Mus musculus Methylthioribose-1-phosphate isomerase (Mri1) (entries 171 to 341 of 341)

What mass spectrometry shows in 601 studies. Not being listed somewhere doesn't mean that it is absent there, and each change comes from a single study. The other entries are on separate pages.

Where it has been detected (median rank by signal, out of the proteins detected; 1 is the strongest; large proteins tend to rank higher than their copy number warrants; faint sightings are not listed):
• hepatoma cells; #2400 of 8600 (1 study)
• colon crypt stem cells; #1000 of 1600 (1 study)
• gastruloids; #1800 of 5000 (1 study)
• skeletal muscle; #1600 of 3700 (11 studies, middle half 1300 to 2000)
• pericytes; #1800 of 5000 (1 study)
• heart; #1700 of 4400 (21 studies, middle half 1300 to 2100)
• spermatogonia; #2000 of 5900 (2 studies, 1600 to 2400)
• NSC-34 cells; #2100 of 6300 (1 study)
• hypothalamus; #2200 of 6700 (4 studies, 1400 to 4100)
• colon absorptive progenitor cells; #1100 of 1600 (1 study)
• lens; #1500 of 3100 (2 studies)
• embryonic stem cells; #1900 of 5100 (22 studies, middle half 1500 to 2200)
• lung; #2100 of 6000 (16 studies, middle half 1300 to 2500)
• gonadal adipose tissue; #2200 of 6400 (1 study)
• lymph node fibroblastic reticular cells; #1400 of 2800 (1 study)
• tail tendon; #1300 of 2300 (1 study)
• spinal cord stem cell cultures; #2400 of 7700 (1 study)
• blood basophils; #1700 of 3700 (1 study)
• rectus femoris muscle; #1500 of 2700 (1 study)
• LM3 cells; #2200 of 5800 (1 study)
• pre-B cells; #1600 of 3000 (2 studies, 1100 to 2100)
• calvarial osteoblasts; #2000 of 4800 (1 study)
• back skin; #1700 of 3600 (1 study)
• tibialis anterior muscle; #1300 of 2000 (3 studies, 1200 to 1700)
• KP-1 cells; #1700 of 3600 (1 study)
• fetal liver HSPCs; #1800 of 3800 (1 study)
• lung tumor; #2100 of 5000 (2 studies, 1300 to 2800)
• microglia; #2300 of 6000 (9 studies, middle half 2100 to 2400)
• thoracic aorta; #2600 of 7900 (1 study)
• midbrain; #2100 of 5100 (1 study)
• C2C12 cells; #2300 of 6100 (2 studies, 2200 to 2400)
• embryo; #2200 of 5700 (1 study)
• splenic red pulp macrophages; #2400 of 6400 (1 study)
• pancreatic cancer organoids; #2200 of 5100 (1 study)
• head; #2300 of 5800 (1 study)
• reticulocytes; #1400 of 2000 (1 study)
• mammary tumor cells; #1600 of 2800 (2 studies, 1400 to 1800)
• cerebrospinal fluid; #1600 of 2800 (1 study)
• cultured microglia; #2600 of 7000 (1 study)
• kidney medullary cells; #2000 of 4200 (1 study)
• lung tumor-derived cells; #1400 of 2000 (1 study)
• spinal cord neural stem cells; #2300 of 5400 (1 study)
• tendon; #1900 of 3600 (1 study)
• large intestine; #2700 of 7300 (1 study)
• sublingual gland; #2000 of 3900 (1 study)
• saliva; #1700 of 2700 (1 study)
• small intestine; #2500 of 6000 (2 studies, 2400 to 2600)
• small intestine epithelium; #2100 of 4200 (2 studies, 1700 to 2500)
• submandibular gland; #2000 of 3900 (1 study)
• primary myoblasts; #2300 of 5000 (2 studies)
• thalamus; #3100 of 8800 (1 study)
• brown adipose tissue; #2200 of 4700 (7 studies, 1200 to 2400)
• kidney glomerulus; #3100 of 8800 (1 study)
• Hoxb8-derived neutrophils; #2100 of 3900 (1 study)
• NIH-3T3 cells; #2400 of 5300 (6 studies, 2100 to 3200)
• retina; #2600 of 5900 (6 studies, 1900 to 3000)
• testis; #2900 of 7200 (5 studies, 1700 to 3200)
• forebrain; #3000 of 7600 (1 study)
• full-grown oocytes; #2000 of 3400 (1 study)
• bone marrow neutrophils; #2200 of 4100 (2 studies, 1900 to 2500)
• cortical neurons; #2900 of 6900 (3 studies, 2500 to 5500)
• bEnd.3 cells; #2600 of 5300 (2 studies, 2300 to 3000)
• colon epithelium (Mus musculus with Citrobacter rodentium); #2900 of 6300 (1 study)
• C2C12 myotubes; #2200 of 3600 (3 studies, 1700 to 4100)
• MEF cells; #2600 of 5100 (1 study)
• cerebral cortex; #3000 of 6600 (9 studies, middle half 2800 to 3600)
• 3T3-L1 adipocytes; #2000 of 3000 (1 study)
• E0771 cells; #2900 of 6000 (1 study)
• cerebellum; #3100 of 6900 (3 studies, 2500 to 4000)
• macrophages; #2800 of 5500 (2 studies, 2600 to 2900)
• Y1 cells; #2200 of 3400 (1 study)
• astrocytes; #3100 of 6800 (2 studies, 2800 to 3400)
• colon epithelial cells; #3100 of 6800 (3 studies, 1900 to 3300)
• brain; #2900 of 6000 (29 studies, middle half 2200 to 3500)
• inhibitory forebrain neurons; #2300 of 3800 (1 study)
• Neuro-2a cells; #2800 of 5200 (2 studies, 2300 to 3300)
• intestinal epithelial cells; #3300 of 7300 (1 study)
• liver sinusoidal endothelial cells; #3200 of 6500 (1 study)
• cortico-hippocampal neurons; #2500 of 4000 (1 study)
• nucleus accumbens; #2900 of 5400 (1 study)
• hippocampus; #2800 of 5000 (23 studies, middle half 2100 to 3200)
• primary neurons; #3800 of 9200 (1 study)
• liver endothelial cells; #2600 of 4100 (1 study)
• striatum; #3000 of 5400 (6 studies, 2200 to 4400)
• corpus callosum; #2900 of 5100 (2 studies, 2900 to 3000)
• forebrain excitatory neurons; #2800 of 4700 (1 study)
• neocortex; #3000 of 5100 (1 study)
• blood myeloid cells; #3300 of 6000 (1 study)
• liver-recruited macrophages; #2900 of 4600 (1 study)
• circle of Willis; #2700 of 4000 (1 study)
• prefrontal cortex; #3500 of 6200 (3 studies, 3300 to 3900)
• late 2-cell embryo; #3200 of 5200 (2 studies, 2900 to 3600)
• olfactory bulb; #3300 of 5200 (2 studies, 2400 to 4200)
• dentate gyrus; #3300 of 4700 (1 study)
• brain endothelial cells; #3900 of 6400 (2 studies, 3700 to 4000)
• spermatocytes; #4200 of 7000 (1 study)
• hippocampal neurons; #4600 of 7300 (2 studies, 3700 to 5500)

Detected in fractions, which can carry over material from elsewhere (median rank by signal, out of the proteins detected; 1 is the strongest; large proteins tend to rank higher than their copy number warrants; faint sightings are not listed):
• liver, extracellular matrix; #130 of 2800 (1 study)
• brain, nucleus; #420 of 3100 (1 study)
• E0771 LM2 cells, plasma membrane; #460 of 3300 (1 study)
• bone marrow, cytoplasm; #750 of 7300 (1 study)
• liver, post-nuclear supernatant; #660 of 3800 (1 study)
• stem cells, chromatin; #780 of 4300 (1 study)
• embryonic stem cells, nucleus; #930 of 4200 (1 study)
• liver, cytoplasm; #1200 of 6600 (1 study)
• hepatic stellate cells, cytosol; #900 of 3100 (1 study)
• hippocampus, cytosol; #1500 of 7800 (1 study)
• heart left ventricle, soluble fraction; #1100 of 3800 (1 study)
• bone marrow neutrophils, neutrophil extracellular traps; #1300 of 4600 (1 study)
• bone marrow, membranes; #1800 of 8900 (1 study)
• brain and spinal cord, myelin; #1300 of 4400 (1 study)
• gastrocnemius muscle, soluble fraction; #1300 of 4300 (1 study)
• cerebral cortex, cytosol; #1800 of 8200 (1 study)
• gonadal white adipocytes, culture medium; #1800 of 6900 (1 study)
• brain microvessels, microvascular fragments; #2000 of 9100 (1 study)
• lung, nuclear extract; #1900 of 7400 (1 study)

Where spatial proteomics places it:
• cytosol; E14TG2a cells
• cytoplasm; liver

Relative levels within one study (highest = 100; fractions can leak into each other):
• liver 100, kidney 92, brain 36
• spleen 100, lung 51, thymus 39, kidney 17
• BV-2 cells 100, microglia 24, cultured microglia 15
• liver 100, kidney 60, brain 52
• bone marrow 100, spleen 94, liver 87, gonadal adipose tissue 62, down to brain 28
• sciatic nerve 100, paw skin 40, dorsal spinal cord 36, dorsal root ganglion 30
• fractions of neural stem cells: cytosol 100, whole 51, nucleus 8
• fractions of 4T1 cells: large extracellular vesicles 100, small extracellular vesicles 65, motile vesicles 59, 2800 g pellet 54, down to blebbisomes 36

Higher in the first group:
• blastocyst vs full-grown oocyte [blastocysts from C57BL/6J female x PWK/PhJ male mice, cultured in vitro from 8-cell embryos vs full-grown oocytes of C57BL/6J female mice]: 3.2-fold (n=2)
• leukemia with heterozygous mutant IL7R vs control pro/pre-B cells [sorted CD45-intermediate B220-intermediate IgM-negative pro- and pre-B cell precursors from bone marrow of mice]: 1.5-fold (n=3)
• day 3 vs day 0 of reprogramming, wild-type [mouse embryonic fibroblasts and early iPSC colonies during reprogramming with Yamanaka factors]: 2.7-fold (n=3)
• day 3 vs day 0 of reprogramming, CYLD-deficient [mouse embryonic fibroblasts and early iPSC colonies during reprogramming with Yamanaka factors]: 2-fold (n=3)
• type 2 diabetes (DMSO vehicle) vs healthy control [hippocampus of adult mice]: 1.6-fold (n=4)
• ethanol vs untreated, in Bbs4 knockout cells [mouse kidney medullary (KM) cells]: 1.8-fold (n=3)
• hepatocyte-specific Atg7 knockout vs control [cytoplasmic fraction of livers from 3-month-old C57BL/6 mice]: 1.6-fold
• Ndufs4 knockout vs non-targeting control [allograft tumors of mouse melanoma cells grown in C57BL/6 mice]: 1.9-fold (n=4)
• 24 h 2D culture of primary hepatocytes vs whole liver [primary hepatocytes isolated from liver of adult male C57BL/6NTac mice and 2D-cultured vs liver of adult male C57BL/6NTac mice]: 1.6-fold (n=8)
• Mov10l1 conditional knockout vs littermate control [testes of adult mice]: 1.9-fold (n=5)
• NHWD870 (4 mg/kg, 3 weeks) vs untreated [testis of six-week-old male C57 mice]: 1.6-fold (n=3)

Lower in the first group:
• low-quality vs standard-quality feeder layer, medium at 6 h [conditioned medium of lethally irradiated mouse 3T3-J2 fibroblast feeder cells]: 4.1-fold (n=3)
• Myc knockout vs control [splenic follicular B cells from mice, sorted and activated in culture with anti-IgM and IL-4 for 24 h]: 1.5-fold (n=3)
• LPS + IL-4 stimulation vs naive [primary B cells from mouse lymph nodes, activated in culture]: 1.6-fold (n=3)
• anti-IgM + anti-CD40 (40 h) vs naive [B cells purified from lymph nodes of adult C57BL/6 mice]: 1.5-fold (n=3)
• germline Ucp1 knockout vs wild type [brown adipose tissue of adult mice]: 1.5-fold (n=8)
• CD3/CD28 activation for 48 h vs non-stimulated, empty vector [primary CD4+ T cells from mice transduced with an empty vector]: 1.7-fold (n=4)
• CD3/CD28 stimulation for 48 h vs not stimulated, Foxk1 knockout [CD8+ T cells from wild-type mice]: 1.9-fold (n=4)
• wild-type C. rodentium-attached cells (6 dpi) vs uninfected [EpCAM+ colonic epithelial cells sorted from distal colon of C57BL/6 mice]: 2-fold (n=3)
• CRM12 C. rodentium-attached cells (6 dpi) vs uninfected [EpCAM+ colonic epithelial cells sorted from distal colon of C57BL/6 mice]: 2.3-fold (n=3)
• CYLD-deficient vs wild-type, day 3 of reprogramming [mouse embryonic fibroblasts and early iPSC colonies during reprogramming with Yamanaka factors]: 3.3-fold (n=3)
• CYLD-deficient vs wild-type, day 4 of reprogramming [mouse embryonic fibroblasts and early iPSC colonies during reprogramming with Yamanaka factors]: 3.4-fold (n=3)
• 4 weeks high-fat diet then 4 weeks chow vs 8 weeks regular chow [epididymal visceral white adipose tissue of mice]: 2-fold (n=5)
• 72 h vs 0 h [mouse embryonic stem cell-derived gastruloids]: 2.1-fold (n=3)
• 96 h vs 0 h [mouse embryonic stem cell-derived gastruloids]: 1.5-fold (n=3)
• 120 h vs 0 h [mouse embryonic stem cell-derived gastruloids]: 2.1-fold (n=3)
• AAV wild-type Rbm20 vs PBS, in wild-type mice [hearts of mice]: 1.3-fold (n=4)
• Rbm20-R636Q homozygous (DCM) vs wild type, both given PBS [hearts of mice]: 1.3-fold (n=4)
• Rbm20 P635L knock-in vs wild type [NP-40 soluble fraction of left ventricles of 14-17 week old mice]: 1.3-fold (n=6)
• day 4 neutrophils vs day 0 progenitors, control cells [neutrophils differentiated from mouse Hoxb8 cells for 4 days vs mouse Hoxb8 cell-derived progenitors, before differentiation]: 2.4-fold (n=3)
• wild-type Citrobacter rodentium infection vs uninfected [intestinal epithelial cells isolated from the colon of mice]: 1.4-fold (n=2)
• osmotic stress (sucrose 450 mosm/L, 24 h) vs control medium, both Bpgm knockdown [mouse embryonic fibroblast (MEF) cells]: 1.7-fold (n=5)
• postnatal day 15 vs day 10 [oocytes isolated from mouse ovaries]: 2.1-fold (n=6)
• zygotene vs leptotene spermatocytes [sorted male germ cells from mouse testis]: 2.2-fold (n=3)
• early pachytene vs zygotene spermatocytes [sorted male germ cells from mouse testis]: 2.4-fold (n=3)
• activated (CD11a-positive) vs control (CD11a-negative) CD4+ T cells, in P2rx7 knockout mice [flow-sorted splenic CD4+ T cells from Plasmodium chabaudi-infected mice at day 6 of infection]: 2.2-fold (n=3)

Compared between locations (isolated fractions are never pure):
• MoVes vs large EVs [extracellular vesicles from mouse 4T1 breast cancer cells]: 1.9-fold lower (n=3)
• kidney vs brain [Mus musculus]: 2.5-fold higher (n=2)
• liver vs brain [Mus musculus]: 2.7-fold higher (n=2)
• liver vs brain [Mus musculus]: 1.9-fold higher (n=2)
• lung vs kidney [Mus musculus]: 2.5-fold higher (n=3)
• lung vs liver, ZT10 [Mus musculus nuclear extract]: 2.1-fold lower (n=3)
• nucleus vs whole cell input [mouse neural stem cells]: 6.6-fold lower (n=4)
• nucleus vs cytosol [mouse neural stem cells]: 13-fold lower (n=4)
• thymus vs spleen [Mus musculus]: 2.7-fold lower (n=3)